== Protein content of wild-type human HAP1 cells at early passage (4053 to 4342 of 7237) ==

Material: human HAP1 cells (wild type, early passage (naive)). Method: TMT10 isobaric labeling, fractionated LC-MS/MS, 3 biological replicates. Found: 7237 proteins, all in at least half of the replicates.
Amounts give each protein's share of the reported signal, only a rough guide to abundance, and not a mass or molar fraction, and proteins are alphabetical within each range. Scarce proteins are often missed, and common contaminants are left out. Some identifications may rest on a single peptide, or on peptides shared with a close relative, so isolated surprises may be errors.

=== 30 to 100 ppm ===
- A0A0A0MS59, Helicase SRCAP
- A0A0B4J2A0, Sedoheptulokinase
- AAMDC
- ABCB8
- ABHD10
- ABI2
- ABL2
- ACAD11
- ACADS
- ACTG1
- AGAP3
- AGPAT5
- AKTIP
- ALAS1
- AMOT
- ANAPC5
- ANKRD11
- ARHGAP12
- ARHGAP8
- ARL2
- ARL6IP6
- ART4
- ASB8
- ATAD3B
- ATP1A3
- ATP5MK
- ATP6V0A2
- ATP6V0C
- AUH
- AVL9
- BABAM2
- BDH1
- BEND3
- BLOC1S1
- BPGM
- BTBD9
- C12ORF45
- C17ORF80
- C1orf198
- C2orf49
- CACNA2D2
- CADM4
- CAMLG
- CASP8
- CBR4
- CCND3
- CCNK
- CCP110
- CD276
- CDC42EP1
- CDC7
- CDK13
- CDKN1B
- CERS2
- CGNL1
- CMC1
- CNOT7
- CNTNAP1
- COMT
- COQ5
- COQ8A
- COX7A2L
- CPNE7
- CTSA
- CTSB
- CWC25
- CYP20A1
- DAGLB
- DDX28
- DEPDC1B
- DHRS4
- DNAJB14
- DNAJC1
- DNAJC5
- DPH1
- DPH6
- DSN1
- DUSP12
- DYNLL2
- DYNLRB1
- EBF3
- EFHD1
- EFNB1
- EGLN1
- EIF1
- EIF5A2
- ELF2
- ELMSAN1
- ENO3
- EPN2
- EPS15L1
- ERCC4
- ERCC5
- ERGIC2
- ESS2
- EXD2
- FAM210A
- FAM234A
- FAM64A
- FKBP11
- FKBP2
- FMNL2
- GADD45GIP1
- GAN
- GHDC
- GLUD2
- GNB1L
- GNPNAT1
- GOLGA1
- GSTZ1
- GTPBP3
- H3BQF6
- HAUS1
- HEATR3
- HINT1
- HIRA
- HMG20B
- HMGCL
- HMGN3
- HSCB
- IFT172
- IGSF8
- ILVBL
- INTS11
- IRF3
- ITGA5
- KAT6A
- KCTD15
- KDELR1
- KIF7
- KLC3
- KPNA3
- L3HYPDH
- LACE1
- LAMP2
- LIPA
- LRP6
- MAN1A2
- MAN2C1
- MAP3K2
- MAPT
- MARK1
- MARK3
- MAZ
- MCRS1
- MED16
- MED27
- MEIOC
- METTL14
- METTL16
- MIF4GD
- MINK1
- MPP7
- MRC2
- MRM1
- MRPS24
- NAGK
- NAXE
- NCOA6
- NDRG3
- NDUFB3
- NDUFS4
- NFIC
- NFXL1
- NHSL3
- NKTR
- NME7
- NMNAT1
- NOL12
- NOP10
- NRAS
- NRGN
- NSD1
- NUDT16
- OPTN
- ORC6
- OSGEPL1
- PALM2AKAP2
- PAPOLG
- PASK
- PDCL
- PDXK
- PGGT1B
- PGM2L1
- PHF10
- PHF21A
- PIAS1
- PLIN2
- PLXNA1
- PNMA2
- POLR3G
- PPP1R12C
- PPP1R14A
- PPP1R21
- PRKACB
- PRKD2
- PRR12
- PTBP3
- PTPRS
- PURB
- QRSL1
- QTRT2
- RAB15
- RAB31
- RAB3B
- RABEPK
- RAD17
- RALB
- RASA3
- RBFOX2
- RBSN
- REEP4
- RFX1
- RINT1
- RNF2
- RNPC3
- RPP30
- RPS19BP1
- RPUSD3
- RRAGB
- SCFD2
- SCLY
- SDF2L1
- SEC61A2
- SETMAR
- SGTA
- SH3BP1
- SIL1
- SIPA1L3
- SIRT5
- SKA3
- SKI
- SLC37A4
- SOCS2
- SPAG1
- SPRYD4
- SQLE
- SQSTM1
- ST6GAL1
- STK38
- STX2
- SYNJ1
- TAF6L
- TANGO6
- TAP1
- TES
- TEX2
- TFAP2C
- THOC7
- TIMM17B
- TJAP1
- TMEM201
- TMEM230
- TMEM70
- TOE1
- TOR3A
- TRAPPC10
- TRAPPC13
- TRAPPC9
- TRMT112
- TTC21B
- TTC7B
- TTF1
- TUBAL3
- TUBGCP6
- TUT1
- TYW1
- UBE2A
- UBN1
- UBR3
- USP25
- USP32
- USP42
- UXT
- VPS28
- WDFY3
- WDR47
- WDR73
- WDR81
- WDR91
- WDSUB1
- WEE1
- WLS
- YRDC
- ZBTB10
- ZC4H2
- ZCCHC17
- ZDHHC17
- ZHX1
- ZNF148